Caenorhabditis elegans CELE_Y18H1A.4 – Histidine phosphatase family protein [Q9BL94]

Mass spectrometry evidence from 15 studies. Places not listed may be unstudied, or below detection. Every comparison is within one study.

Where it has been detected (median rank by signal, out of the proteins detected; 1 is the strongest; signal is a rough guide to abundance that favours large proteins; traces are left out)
- whole body  no. 2200 of 5100 (3 studies, 1900 to 2800)
- whole organism  no. 2200 of 5100 (3 studies, 1900 to 2300)
- young adult  no. 2300 of 5200 (2 studies, 2000 to 2700)
- larva  no. 1900 of 3300 (1 study)
- dauer larva  no. 2000 of 3100 (1 study)
- whole animal  no. 2700 of 4700 (4 studies, 1300 to 3400)

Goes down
- insoluble protein aggregates from Caenorhabditis elegans; day 6 vs day 0, wild type: quantified only in wt D0 (n=3)
- soluble fraction of lysate from non-synchronized hsp-17 deletion Caenorhabditis elegans heated at 37 °C; added Sip1 vs no added chaperone: 2.2× (n=4)
- whole adult Caenorhabditis elegans worms fed E. coli HT115; adult day 12 vs adult day 2, both control RNAi: 1.5× (n=5)